Smyd4-4 (Protein-lysine N-methyltransferase SMYD4), Drosophila melanogaster [Q7KMH5]

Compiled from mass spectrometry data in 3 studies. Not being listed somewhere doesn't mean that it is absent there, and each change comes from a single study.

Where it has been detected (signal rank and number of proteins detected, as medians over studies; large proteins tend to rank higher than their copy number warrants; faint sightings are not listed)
S2R+ cells | no. 1800 of 4200 (1 study)
testis | no. 2300 of 5700 (1 study)
prepupa | no. 3300 of 6900 (1 study)
larva | no. 2800 of 5000 (1 study)